## Gallus gallus Uncharacterized protein (XXYLT1)

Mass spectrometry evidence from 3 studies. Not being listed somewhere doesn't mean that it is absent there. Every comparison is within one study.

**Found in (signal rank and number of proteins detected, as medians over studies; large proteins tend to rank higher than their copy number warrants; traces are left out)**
  chondrogenic micromass culture	#2400 of 5900 (1 study)
  midbrain	#3100 of 5800 (1 study)

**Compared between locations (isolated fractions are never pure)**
  Gallus gallus embryo cells | migrasomes (collagen) vs cell body | 2.4× higher (n=3)
  Gallus gallus embryo cells | migrasomes (trypsin) vs cell body | 2× higher (n=2)